**Daphnia magna APZ42_011031 (D-Importin 7/RanBP7)**

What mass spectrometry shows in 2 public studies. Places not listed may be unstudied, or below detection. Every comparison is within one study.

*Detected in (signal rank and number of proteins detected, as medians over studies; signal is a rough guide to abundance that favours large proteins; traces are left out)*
  whole organism; no. 340 of 2300 (1 study)
  whole body; no. 1100 of 4400 (1 study)
  gut; no. 1300 of 5000 (1 study)